5563951, Flotillin-2 in Aedes aegypti

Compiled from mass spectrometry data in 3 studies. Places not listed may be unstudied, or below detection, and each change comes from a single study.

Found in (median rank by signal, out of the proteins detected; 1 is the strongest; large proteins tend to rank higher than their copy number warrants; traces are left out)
- adult female; #160 of 450 (1 study)
- larva; #390 of 860 (1 study)
- testis (Aedes aegypti with Wolbachia pipientis); #880 of 2400 (1 study)
- Aag-2 cells (Aedes aegypti with Chikungunya virus); #850 of 1300 (1 study)

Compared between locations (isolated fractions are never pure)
- Aedes aegypti; early embryo vs testis: quantified only in testis (n=3)